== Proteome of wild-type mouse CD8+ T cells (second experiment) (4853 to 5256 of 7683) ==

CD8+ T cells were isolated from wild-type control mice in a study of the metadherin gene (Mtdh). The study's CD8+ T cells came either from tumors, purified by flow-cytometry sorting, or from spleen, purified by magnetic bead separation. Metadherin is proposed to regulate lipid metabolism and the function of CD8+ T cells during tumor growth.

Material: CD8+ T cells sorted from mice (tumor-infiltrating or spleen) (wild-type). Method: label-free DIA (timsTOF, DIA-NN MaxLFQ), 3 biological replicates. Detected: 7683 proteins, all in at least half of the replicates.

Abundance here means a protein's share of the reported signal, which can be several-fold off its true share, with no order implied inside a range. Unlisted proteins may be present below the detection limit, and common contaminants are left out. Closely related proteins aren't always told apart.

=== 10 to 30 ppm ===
Mth938 domain-containing protein (Aamdc) [Q8R0P4]; ATP-binding cassette sub-family C member 3 (Abcc3) [B2RX12]; Protein ABHD13 (Abhd13) [Q80UX8]; Acyl-CoA-binding domain-containing protein 6 (Acbd6) [Q9D061]; Malonate--CoA ligase ACSF3, mitochondrial (Acsf3) [Q3URE1]; Actin-related protein 5 (Actr5) [Q80US4]; Double-stranded RNA-specific adenosine deaminase (Adar) [Q99MU3]; Aftiphilin (Aftph) [Q80WT5]; Arf-GAP with GTPase, ANK repeat and PH domain-containing protein 2 (Agap2) [Q3UHD9]; Transcription factor Gibbin (Ahdc1) [Q6PAL7]; Activator of 90 kDa heat shock protein ATPase homolog 2 (Ahsa2) [Q8N9S3]; Alpha-2-HS-glycoprotein (Ahsg) [P29699]; Adenylate kinase 4, mitochondrial (Ak4) [Q9WUR9]; Aldehyde dehydrogenase X, mitochondrial (Aldh1b1) [Q9CZS1]; Alpha-ketoglutarate-dependent dioxygenase alkB homolog 3 (Alkbh3) [Q8K1E6]; Protein angel homolog 2 (Angel2) [Q8K1C0]; Ankyrin repeat domain 50 (Ankrd50) [A6H6J9]; Anillin (Anln) [Q8K298]; C->U-editing enzyme APOBEC-1 (Apobec1) [P51908]; Beta-2-glycoprotein 1 (Apoh) [Q01339]; Amyloid-beta precursor protein (App) [P12023]; Rho GTPase-activating protein 35 (Arhgap35) [Q91YM2]; ADP-ribosylation factor-like protein 6 (Arl6) [O88848]; Arrestin domain-containing protein 1 (Arrdc1) [Q99KN1]; Adipocyte-related X-chromosome expressed sequence 1 (Arxes1/Arxes2) [C0HK79]; Activating transcription factor 7-interacting protein 1 (Atf7ip) [Q7TT18]; Phospholipid-transporting ATPase IH (Atp11a) [P98197].
Polyamine-transporting ATPase 13A3 (Atp13a3) [Q5XF89]; Calcium-transporting ATPase type 2C member 1 (Atp2c1) [Q80XR2]; Copper-transporting ATPase 1 (Atp7a) [Q64430]; ATP synthase mitochondrial F1 complex assembly factor 1 (Atpaf1) [Q811I0]; BAG family molecular chaperone regulator 2 (Bag2) [Q91YN9]; BAG family molecular chaperone regulator 4 (Bag4) [Q8CI61]; Bromodomain adjacent to zinc finger domain protein 2A (Baz2a) [Q91YE5]; Breast cancer anti-estrogen resistance protein 3 homolog (Bcar3) [Q9QZK2]; 2-oxoisovalerate dehydrogenase subunit beta, mitochondrial (Bckdhb) [Q6P3A8]; B-cell lymphoma/leukemia 11B (Bcl11b) [Q99PV8]; Beclin-1 (Becn1) [O88597]; Protein bicaudal D homolog 2 (Bicd2) [Q921C5]; B-cell linker protein (Blnk) [Q9QUN3]; Biogenesis of lysosome-related organelles complex 1 subunit 4 (Bloc1s4) [Q8VED2]; BCL2/adenovirus E1B 19 kDa protein-interacting protein 3-like (Bnip3l) [Q9Z2F7]; BolA-like protein 2 (Bola2) [Q8BGS2]; 18S rRNA (guanine-N(7))-methyltransferase (Bud23) [Q9CY21]; Complement C3 (C3) [P01027]; Carbonic anhydrase 2 (Ca2) [P00920]; Calcium-binding protein 39-like (Cab39l) [Q9DB16]; Cell adhesion molecule 1 (Cadm1) [Q8R5M8]; E3 ubiquitin-protein ligase CBL-B (Cblb) [Q3TTA7]; Coiled-coil domain-containing protein 43 (Ccdc43) [Q9CR29]; T-cell surface glycoprotein CD3 zeta chain (Cd247) [P24161]; T-lymphocyte activation antigen CD86 (Cd86) [P42082]; Codanin-1 (Cdan1) [Q8CC12]; Cdc42 effector protein 4 (Cdc42ep4) [Q9JM96].
Borealin (Cdca8) [Q8BHX3]; Cyclin-dependent kinase 17 (Cdk17) [Q8K0D0]; Centrosome-associated protein CEP250 (Cep250) [Q60952]; Centrosomal protein of 97 kDa (Cep97) [Q9CZ62]; MICOS complex subunit Mic25 (Chchd6) [Q91VN4]; Chromodomain helicase DNA binding protein 3 (Chd3) [B1AR17]; Inhibitor of nuclear factor kappa-B kinase subunit alpha (Chuk) [Q60680]; Protein CIP2A (Cip2a) [Q8BWY9]; H(+)/Cl(-) exchange transporter 7 (Clcn7) [O70496]; Chymase (Cma1) [P21844]; CCR4-NOT transcription complex subunit 7 (Cnot7) [Q60809]; Centrobin (Cntrob) [Q8CB62]; Conserved oligomeric Golgi complex subunit 8 (Cog8) [Q9JJA2]; Collagen alpha-2(IV) chain (Col4a2) [P08122]; COMM domain-containing protein 10 (Commd10) [Q8JZY2]; Coatomer subunit zeta-2 (Copz2) [Q9JHH9]; Ubiquinone biosynthesis O-methyltransferase, mitochondrial (Coq3) [Q8BMS4]; Cytochrome c oxidase subunit 7A2-like, mitochondrial (Cox7a2l) [Q61387]; Carboxypeptidase D (Cpd) [O89001]; Serine/threonine-protein phosphatase CPPED1 (Cpped1) [Q8BFS6]; Protein disulfide isomerase Creld1 (Creld1) [Q91XD7]; Cysteine-rich protein 2 (Crip2) [Q9DCT8]; CREB-regulated transcription coactivator 2 (Crtc2) [Q3U182]; Quinone oxidoreductase-like protein 2 (Cryzl2) [Q3UNZ8]; CBP80/20-dependent translation initiation factor (Ctif) [Q6PEE2]; Copper homeostasis protein cutC homolog (Cutc) [Q9D8X1]; CXXC-type zinc finger protein 1 (Cxxc1) [Q9CWW7].
Death-associated protein kinase 3 (Dapk3) [O54784]; Deoxycytidylate deaminase (Dctd) [Q8K2D6]; Probable ATP-dependent RNA helicase DDX49 (Ddx49) [Q4FZF3]; Diablo IAP-binding mitochondrial protein (Diablo) [Q9JIQ3]; DIS3-like exonuclease 1 (Dis3l) [Q8C0S1]; Dynein axonemal assembly factor 5 (Dnaaf5) [B9EJR8]; DnaJ homolog subfamily B member 12 (Dnajb12) [Q9QYI4]; Deoxynucleotidyltransferase terminal-interacting protein 1 (Dnttip1) [Q99LB0]; Dipeptidyl peptidase 8 (Dpp8) [Q80YA7]; Decapping and exoribonuclease protein (Dxo) [O70348]; ER degradation-enhancing alpha-mannosidase-like protein 3 (Edem3) [Q2HXL6]; EEF1AKMT4-ECE2 readthrough transcript protein (Eef1akmt4-Ece2/Eef1akmt4) [P0DPD9]; Histone-lysine N-methyltransferase EHMT2 (Ehmt2) [Q9Z148]; Eukaryotic translation initiation factor 4E transporter (Eif4enif1) [Q9EST3]; EARP and GARP complex-interacting protein 1 (Eipr1) [Q8K0G5]; Echinoderm microtubule-associated protein-like 1 (Eml1) [Q05BC3]; Cytosolic endo-beta-N-acetylglucosaminidase (Engase) [Q8BX80]; E1A-binding protein p400 (Ep400) [Q8CHI8]; Band 4.1-like protein 1 (Epb41l1) [Q9Z2H5]; Epsin-2 (Epn2) [Q8CHU3]; Epidermal growth factor receptor kinase substrate 8-like protein 2 (Eps8l2) [Q99K30]; Eosinophil peroxidase (Epx) [P49290]; General transcription and DNA repair factor IIH helicase/translocase subunit XPB (Ercc3) [P49135]; DNA repair endonuclease XPF (Ercc4) [Q9QZD4]; ESF1 homolog (Esf1) [Q3V1V3]; Ecotropic viral integration site 5 protein (Evi5) [P97366]; Exocyst complex component 3-like protein 4 (Exoc3l4) [Q6DIA2].
Exocyst complex component 6 (Exoc6) [Q8R313]; Exocyst complex component 6B (Exoc6b) [A6H5Z3]; Histone-lysine N-methyltransferase EZH2 (Ezh2) [Q61188]; Protein FAM118A (Fam118a) [Q91YN1]; Protein FAM234A (Fam234a) [Q8C0Z1]; Protein FAM76A (Fam76a) [Q922G2]; FAST kinase domain-containing protein 2, mitochondrial (Fastkd2) [Q922E6]; F-box/LRR-repeat protein 15 (Fbxl15) [Q91W61]; F-box only protein 38 (Fbxo38) [Q8BMI0]; Low affinity immunoglobulin gamma Fc region receptor III-A (Fcgr4) [A0A0B4J1G0]; F-BAR and double SH3 domains protein 2 (Fchsd2) [Q3USJ8]; FHF complex subunit HOOK interacting protein 2A (Fhip2a) [Q8CDM8]; Polyphosphoinositide phosphatase (Fig4) [Q91WF7]; Formin-like protein 2 (Fmnl2) [A2APV2]; Fos-related antigen 2 (Fosl2) [P47930]; Forkhead box protein O3 (Foxo3) [Q9WVH4]; 40S small subunit processome assembly factor 1 (Fsaf1) [Q8CIL4]; tRNA (cytidine(32)/guanosine(34)-2'-O)-methyltransferase (Ftsj1) [Q8CBC7]; GDP-fucose protein O-fucosyltransferase 4 (Fut11) [Q8BHC9]; GA-binding protein subunit beta-1 (Gabpb1) [Q00420]; GA-binding protein subunit beta-2 (Gabpb2) [P81069]; Transcription factor GATA-6 (Gata6) [Q61169]; GRIP and coiled-coil domain-containing protein 2 (Gcc2) [Q8CHG3]; GTPase IMAP family member 8 (Gimap8) [Q75N62]; DNA replication complex GINS protein PSF1 (Gins1) [Q9CZ15]; GMP reductase 1 (Gmpr) [Q9DCZ1]; Golgi membrane protein 1 (Golm1) [Q91XA2].
Golgi-associated PDZ and coiled-coil motif-containing protein (Gopc) [Q8BH60]; GPALPP motifs-containing protein 1 (Gpalpp1) [Q69ZC8]; G patch domain-containing protein 11 (Gpatch11) [Q3UFS4]; G-protein-signaling modulator 1 (Gpsm1) [Q6IR34]; General transcription factor IIE subunit 1 (Gtf2e1) [Q9D0D5]; General transcription factor IIH subunit 2 (Gtf2h2) [Q9JIB4]; General transcription factor IIH subunit 3 (Gtf2h3) [Q8VD76]; Class II histocompatibility antigen, M alpha chain (H2-DMa) [P28078]; H2-M beta 2 (H2-DMb2) [Q31099]; Heme-binding protein 2 (Hebp2) [Q9WU63]; HECT domain E3 ubiquitin protein ligase 4 (Hectd4) [E9Q2E4]; Helicase-like transcription factor (Hltf) [Q6PCN7]; Homer protein homolog 3 (Homer3) [Q99JP6]; Iron-sulfur cluster co-chaperone protein HscB (Hscb) [Q8K3A0]; Iron-sulfur cluster assembly factor IBA57, mitochondrial (Iba57) [Q8CAK1]; Interferon-activable protein 203 (Ifi203) [O35368]; Interferon-induced protein with tetratricopeptide repeats 3 (Ifit3) [Q64345]; Insulin-like growth factor 1 receptor (Igf1r) [Q60751]; Insulin-like growth factor 2 mRNA-binding protein 3 (Igf2bp3) [Q9CPN8]; DNA-binding protein SMUBP-2 (Ighmbp2) [P40694]; Interferon-inducible GTPase 1 (Iigp1) [Q9QZ85]; Integrator complex subunit 15 (Ints15) [Q8BGA7]; Iron-sulfur cluster assembly enzyme ISCU (Iscu) [Q9D7P6]; T-cell immunomodulatory protein (Itfg1) [Q99KW9]; Integrin beta-7 (Itgb7) [P26011]; Integral membrane protein 2B (Itm2b) [O89051]; Inositol 1,4,5-trisphosphate-gated calcium channel ITPR1 (Itpr1) [P11881].
Transcription factor JunD (Jund) [P15066]; KN motif and ankyrin repeat domain-containing protein 3 (Kank3) [Q9Z1P7]; Histone acetyltransferase KAT8 (Kat8) [Q9D1P2]; KH homology domain-containing protein 4 (Khdc4) [Q3TCX3]; Kinesin-like protein KIF1C (Kif1c) [O35071]; Kinesin-like protein KIF21A (Kif21a) [Q9QXL2]; Kinesin-like protein KIF22 (Kif22) [Q3V300]; Kinesin-like protein KIF23 (Kif23) [E9Q5G3]; KIF-binding protein (Kifbp) [Q6ZPU9]; Kinesin-like protein KIFC3 (Kifc3) [O35231]; Kinesin light chain 2 (Klc2) [O88448]; Krueppel-like factor 4 (Klf4) [Q60793]; Kelch domain-containing protein 4 (Klhdc4) [Q921I2]; Kelch-like protein 9 (Klhl9) [Q6ZPT1]; Histone-lysine N-methyltransferase 2D (Kmt2d) [Q6PDK2]; Laminin subunit beta-2 (Lamb2) [Q61292]; Neutrophil gelatinase-associated lipocalin (Lcn2) [P11672]; LIM domain-binding protein 1 (Ldb1) [P70662]; LETM1 domain-containing protein 1 (Letmd1) [Q924L1]; Legumain (Lgmn) [O89017]; Leucine-rich repeat-containing protein 14 (Lrrc14) [Q8VC16]; Volume-regulated anion channel subunit LRRC8A (Lrrc8a) [Q80WG5]; Large subunit GTPase 1 homolog (Lsg1) [Q3UM18]; MAD2L1-binding protein (Mad2l1bp) [Q9DCX1]; Mitogen-activated protein kinase kinase kinase kinase 5 (Map4k5) [Q8BPM2]; C-Jun-amino-terminal kinase-interacting protein 3 (Mapk8ip3) [Q9ESN9]; MAP kinase-activated protein kinase 3 (Mapkapk3) [Q3UMW7].
Microtubule-associated protein RP/EB family member 3 (Mapre3) [Q6PER3]; Mast cell protease 4 (Mcpt4) [P21812]; Mediator of RNA polymerase II transcription subunit 12 (Med12) [A2AGH6]; Mediator of RNA polymerase II transcription subunit 20 (Med20) [Q9R0X0]; Mediator of RNA polymerase II transcription subunit 4 (Med4) [Q9CQA5]; Myocyte-specific enhancer factor 2D (Mef2d) [Q63943]; RNA N(6)-adenosine-methyltransferase METTL16 (Mettl16) [Q9CQG2]; tRNA N(3)-cytidine methyltransferase METTL2 (Mettl2) [Q8BMK1]; MICOS complex subunit MIC13 (Micos13) [Q8R404]; Target of rapamycin complex subunit LST8 (Mlst8) [Q9DCJ1]; Corrinoid adenosyltransferase MMAB (Mmab) [Q9D273]; M-phase phosphoprotein 6 (Mphosph6) [Q9D1Q1]; Mitochondrial inner membrane protein Mpv17 (Mpv17) [P19258]; Large ribosomal subunit protein bL12m (Mrpl12) [Q9DB15]; Large ribosomal subunit protein uL18m (Mrpl18) [Q9CQL5]; Large ribosomal subunit protein uL30m (Mrpl30) [Q9D7N6]; Large ribosomal subunit protein bL33m (Mrpl33) [Q9CQP0]; Large ribosomal subunit protein mL49 (Mrpl49) [Q9CQ40]; Large ribosomal subunit protein mL51 (Mrpl51) [Q9CPY1]; Myocardin-related transcription factor B (Mrtfb) [P59759]; Methylenetetrahydrofolate reductase (NADPH) (Mthfr) [Q9WU20]; Phosphatidylinositol-3,5-bisphosphate 3-phosphatase MTMR14 (Mtmr14) [Q8VEL2]; Poly(A) RNA polymerase, mitochondrial (Mtpap) [Q9D0D3]; Unconventional myosin-VIIa (Myo7a) [P97479]; Mitotic-spindle organizing protein 2 (Mzt2) [Q9CQ25]; N-alpha-acetyltransferase 30 (Naa30) [Q8CES0]; Condensin-2 complex subunit G2 (Ncapg2) [Q6DFV1].
Nuclear receptor coactivator 1 (Ncoa1) [P70365]; NADH dehydrogenase [ubiquinone] 1 alpha subcomplex assembly factor 3 (Ndufaf3) [Q9JKL4]; Nectin-2 (Nectin2) [P32507]; Nuclear factor of activated T-cells 5 (Nfat5) [Q9WV30]; Nuclear transcription factor Y subunit beta (Nfyb) [P63139]; Neuroguidin (Ngdn) [Q9DB96]; NF-kappa-B inhibitor-interacting Ras-like protein 2 (Nkiras2) [Q9CR56]; Nuclear receptor-binding factor 2 (Nrbf2) [Q8VCQ3]; Neuropilin-1 (Nrp1) [P97333]; Ribosome biogenesis protein NSA2 homolog (Nsa2) [Q9CR47]; Histone-lysine N-methyltransferase NSD3 (Nsd3) [Q6P2L6]; Protein FAN (Nsmaf) [O35242]; 5'-nucleotidase domain-containing protein 3 (Nt5dc3) [Q3UHB1]; Protein N-terminal asparagine amidohydrolase (Ntan1) [Q64311]; Endonuclease III-like protein 1 (Nthl1) [O35980]; Cancer-related nucleoside-triphosphatase homolog (Ntpcr) [Q9CQA9]; Iron-sulfur cluster transfer protein NUBPL (Nubpl) [Q9CWD8]; NudC domain-containing protein 3 (Nudcd3) [Q8R1N4]; Peroxisomal coenzyme A diphosphatase NUDT7 (Nudt7) [Q99P30]; Neurexophilin and PC-esterase domain family, member 5 (Nxpe5) [E0CX47]; OCIA domain-containing protein 2 (Ociad2) [Q9D8W7]; Origin recognition complex subunit 2 (Orc2) [Q60862]; Oxysterol-binding protein-related protein 1 (Osbpl1a) [Q91XL9]; Mitochondrial inner membrane protein OXA1L (Oxa1l) [Q8BGA9]; MLV-related proviral Env polyprotein (P10404); P2Y purinoceptor 6 (P2ry6) [Q9ERK9]; Poly(ADP-ribose) glycohydrolase (Parg) [O88622].
Protein PAT1 homolog 1 (Patl1) [Q3TC46]; PRKC apoptosis WT1 regulator protein (Pawr) [Q925B0]; Procollagen C-endopeptidase enhancer 1 (Pcolce) [Q61398]; Peptide deformylase, mitochondrial (Pdf) [S4R2K0]; Peroxisomal biogenesis factor 3 (Pex3) [Q9QXY9]; Peroxisomal targeting signal 1 receptor (Pex5) [O09012]; PHD finger protein 14 (Phf14) [Q9D4H9]; Pyridoxal phosphate phosphatase PHOSPHO2 (Phospho2) [Q9D9M5]; 1-phosphatidylinositol 3-phosphate 5-kinase (Pikfyve) [Q9Z1T6]; Paired immunoglobulin-like type 2 receptor alpha (Pilra) [Q2YFS3]; Phosphatidylinositol 4-phosphate 5-kinase type-1 alpha (Pip5k1a) [P70182]; PITH domain-containing protein 1 (Pithd1) [Q8BWR2]; Plakophilin-1 (Pkp1) [P97350]; 1-phosphatidylinositol 4,5-bisphosphate phosphodiesterase delta-1 (Plcd1) [Q8R3B1]; Pleckstrin homology domain-containing family F member 1 (Plekhf1) [Q3TB82]; Phospholipid phosphatase 1 (Plpp1) [Q61469]; DNA polymerase beta (Polb) [Q8K409]; DNA polymerase subunit gamma-1 (Polg) [P54099]; Periostin (Postn) [Q62009]; POU domain, class 2, transcription factor 1 (Pou2f1) [P25425]; Serine/threonine-protein phosphatase 2A 55 kDa regulatory subunit B delta isoform (Ppp2r2d) [Q925E7]; Papillary Renal Cell carcinoma (Translocation-associated) (Prcc) [Q9EQC8]; PR domain zinc finger protein 2 (Prdm2) [A2A7B5]; Protein kinase C iota type (Prkci) [Q62074]; Serine/threonine-protein kinase D2 (Prkd2) [Q8BZ03]; Protein arginine N-methyltransferase 7 (Prmt7) [Q922X9]; Paired mesoderm homeobox protein 1 (Prrx1) [P63013].
Peroxiredoxin-like 2A (Prxl2a) [Q9CYH2]; PH and SEC7 domain-containing protein 4 (Psd4) [Q8BLR5]; Protein tyrosine phosphatase receptor type C-associated protein (Ptprcap) [Q64697]; Receptor-type tyrosine-protein phosphatase S (Ptprs) [B0V2N1]; UPF0688 protein C1orf174 homolog (Q80WR5); UPF0461 protein C5orf24 homolog (Q80X32); UPF0598 protein C8orf82 homolog (Q8VE95); Ras-related protein Rab-13 (Rab13) [Q9DD03]; Ras-related protein Rab-28 (Rab28) [Q99KL7]; Geranylgeranyl transferase type-2 subunit beta (Rabggtb) [P53612]; UV excision repair protein RAD23 homolog A (Rad23a) [P54726]; RAF proto-oncogene serine/threonine-protein kinase (Raf1) [Q99N57]; RAS guanyl-releasing protein 4 (Rasgrp4) [Q8BTM9]; RB1-inducible coiled-coil protein 1 (Rb1cc1) [Q9ESK9]; Serine hydrolase RBBP9 (Rbbp9) [O88851]; Probable RNA-binding protein 19 (Rbm19) [Q8R3C6]; RNA-binding protein 34 (Rbm34) [Q8C5L7]; Roquin-1 (Rc3h1) [Q4VGL6]; RCC1 and BTB domain-containing protein 2 (Rcbtb2) [Q99LJ7]; Riboflavin kinase (Rfk) [Q8CFV9]; DNA-binding protein Rfx5 (Rfx5) [Q9JL61]; Regulator of G-protein signaling 19 (Rgs19) [Q9CX84]; Rhomboid-related protein 4 (Rhbdd1) [Q8BHC7]; Telomere-associated protein RIF1 (Rif1) [Q6PR54]; Ras and Rab interactor 3 (Rin3) [P59729]; Rho family-interacting cell polarization regulator 2 (Ripor2) [Q80U16]; Regulator of MON1-CCZ1 complex (Rmc1) [Q8VC42].
E3 ubiquitin-protein ligase RMND5A (Rmnd5a) [Q80YQ8]; Ribonuclease H2 subunit C (Rnaseh2c) [Q9CQ18]; E3 ubiquitin-protein ligase RNF126 (Rnf126) [Q91YL2]; E3 ubiquitin-protein ligase RNF31 (Rnf31) [Q924T7]; Retinitis pigmentosa 9 protein homolog (rp9) [P97762]; Replication protein A 14 kDa subunit (Rpa3) [Q9CQ71]; Ribonuclease P protein subunit p40 (Rpp40) [Q8R1F9]; Regulation of nuclear pre-mRNA domain-containing protein 1A (Rprd1a) [Q8VDS4]; Regulation of nuclear pre-mRNA domain-containing protein 2 (Rprd2) [Q6NXI6]; Remodeling and spacing factor 1 (Rsf1) [E9PWW9]; Protein S100-A8 (S100a8) [P27005]; Secernin-1 (Scrn1) [Q9CZC8]; Signal peptidase complex catalytic subunit SEC11C (Sec11c) [Q9D8V7]; SEC14-like protein 1 (Sec14l1) [A8Y5H7]; Selenoprotein N (Selenon) [D3Z2R5]; Histone-lysine N-methyltransferase SETD1B (Setd1b) [Q8CFT2]; Histone-lysine N-methyltransferase SETDB2 (Setdb2) [Q8C267]; Probable helicase senataxin (Setx) [A2AKX3]; Sideroflexin-2 (Sfxn2) [Q925N2]; SH3KBP1-binding protein 1 (Shkbp1) [Q6P7W2]; E3 ubiquitin-protein ligase SHPRH (Shprh) [Q7TPQ3]; Signal-induced proliferation-associated 1-like protein 2 (Sipa1l2) [Q80TE4]; Kidney mitochondrial carrier protein 1 (Slc25a30) [Q9CR58]; Mitochondrial outer membrane protein SLC25A46 (Slc25a46) [Q9CQS4]; Zinc transporter ZIP11 (Slc39a11) [Q8BWY7]; Solute carrier family 4 (anion exchanger), member 1, adaptor protein (Slc4a1ap) [E9PX68]; Ribosome biogenesis protein SLX9 homolog (Slx9) [P58468].
Single-strand selective monofunctional uracil DNA glycosylase (Smug1) [Q6P5C5]; U4/U6.U5 small nuclear ribonucleoprotein 27 kDa protein (Snrnp27) [Q8K194]; Sorting nexin-30 (Snx30) [Q8CE50]; Ankyrin repeat domain-containing protein SOWAHC (Sowahc) [Q8C0J6]; Sp140 nuclear body protein (Sp140) [Q6NSQ5]; Transcription factor Sp3 (Sp3) [O70494]; Spastin (Spast) [Q9QYY8]; Msx2-interacting protein (Spen) [Q62504]; Steroid receptor RNA activator 1 (Sra1) [Q80VJ2]; AMSH-like protease (Stambpl1) [Q76N33]; Spermatid perinuclear RNA-binding protein (Strbp) [Q91WM1]; Transcription initiation factor TFIID subunit 6 (Taf6) [Q62311]; Transgelin (Tagln) [P37804]; Protein TANC2 (Tanc2) [A2A690]; Deoxyribonuclease TATDN1 (Tatdn1) [Q6P8M1]; TBC1 domain family member 23 (Tbc1d23) [Q8K0F1]; Tubulin-specific chaperone cofactor E-like protein (Tbcel) [Q8C5W3]; T-complex protein 11-like protein 2 (Tcp11l2) [Q8K1H7]; Tudor domain-containing protein 7 (Tdrd7) [Q8K1H1]; Tectonin beta-propeller repeat-containing protein 1 (Tecpr1) [Q80VP0]; Tectonin beta-propeller repeat containing 2 (Tecpr2) [Q3UH45]; Telomere length regulation protein TEL2 homolog (Telo2) [Q9DC40]; Telomeric repeat-binding factor 2-interacting protein 1 (Terf2ip) [Q91VL8]; Transcription factor EB (Tfeb) [Q9R210]; TGF-beta receptor type-1 (Tgfbr1) [Q64729]; THAP domain-containing protein 11 (Thap11) [Q9JJD0]; Protein THEMIS2 (Themis2) [Q91YX0].
Mitochondrial import inner membrane translocase subunit Tim22 (Timm22) [Q9CQ85]; Thymidine kinase 2, mitochondrial (Tk2) [Q9R088]; Toll-like receptor 9 (Tlr9) [Q9EQU3]; Transmembrane 9 superfamily member 1 (Tm9sf1) [Q9DBU0]; Transmembrane and coiled-coil domains protein 1 (Tmcc1) [Q69ZZ6]; Protein kish-B (Tmem167b) [Q80X45]; Transmembrane protein 230 (Tmem230) [Q8CIB6]; TNFAIP3-interacting protein 1 (Tnip1) [Q9WUU8]; Activated CDC42 kinase 1 (Tnk2) [O54967]; Tubulin polymerization-promoting protein family member 3 (Tppp3) [Q9CRB6]; T-cell receptor alpha chain constant (Trac) [P01849]; Translocating chain-associated membrane protein 2 (Tram2) [Q924Z5]; Trafficking protein particle complex subunit 14 (Trappc14) [Q3UTZ3]; Trafficking protein particle complex subunit 2 (Trappc2) [Q9CQP2]; E3 ubiquitin-protein ligase TRIM21 (Trim21) [Q62191]; tRNA dimethylallyltransferase (Trit1) [Q80UN9]; Tetraspanin-6 (Tspan6) [O70401]; Tetratricopeptide repeat protein 39C (Ttc39c) [Q8VE09]; TELO2-interacting protein 2 (Tti2) [Q8BGV4]; Gamma-tubulin complex component 6 (Tubgcp6) [G5E8P0]; Speckle targeted PIP5K1A-regulated poly(A) polymerase (Tut1) [Q8R3F9]; Golgi apparatus membrane protein TVP23 homolog B (Tvp23b) [Q9D8T4]; Thioredoxin reductase 2, mitochondrial (Txnrd2) [Q9JLT4]; Ubiquitin-conjugating enzyme E2 A (Ube2a) [Q9Z255]; Ubiquitin-like protein 4A (Ubl4a) [P21126]; UBX domain-containing protein 6 (Ubxn6) [Q99PL6]; UDP-glucuronosyltransferase 1A6 (Ugt1a6) [Q64435].
BRCA1-A complex subunit RAP80 (Uimc1) [Q5U5Q9]; RING finger protein unkempt homolog (Unk) [Q8BL48]; UPF3 regulator of nonsense transcripts homolog B (yeast) (Upf3b) [Q3ULL6]; URB2 ribosome biogenesis 2 homolog (S. cerevisiae) (Urb2) [E9Q7L1]; USP6 N-terminal-like protein (Usp6nl) [Q80XC3]; Probable U3 small nucleolar RNA-associated protein 11 (Utp11) [Q9CZJ1]; Guanine nucleotide exchange factor VAV2 (Vav2) [Q60992]; Vascular endothelial zinc finger 1 (Vezf1) [Q5SXC4]; WD repeat and HMG-box DNA-binding protein 1 (Wdhd1) [P59328]; GATOR2 complex protein WDR59 (Wdr59) [Q8C0M0]; Exportin-6 (Xpo6) [Q924Z6]; Transcriptional coactivator YAP1 (Yap1) [P46938]; YEATS domain-containing protein 4 (Yeats4) [Q9CR11]; Protein YIPF3 (Yipf3) [Q3UDR8]; 3'-5' RNA helicase YTHDC2 (Ythdc2) [B2RR83]; Zinc finger and BTB domain-containing protein 20 (Zbtb20) [Q8K0L9]; Zinc finger and BTB domain-containing protein 7A (Zbtb7a) [O88939]; Zinc finger CCCH type containing 7B (Zc3h7b) [F8VPP8]; AN1-type zinc finger protein 2B (Zfand2b) [Q91X58]; Zinc finger protein 384 (Zfp384) [E9Q1A5]; Zinc finger protein 62 (Zfp62) [Q8C827]; Zinc finger FYVE domain-containing protein 1 (Zfyve1) [Q810J8]; Zinc finger FYVE domain-containing protein 21 (Zfyve21) [Q8VCM3]; Zinc finger protein 428 (Znf428) [Q8C1M2]; E3 ubiquitin-protein ligase ZNF598 (Znf598) [Q80YR4]; Zinc finger protein 654 (Znf654) [Q9DAU9].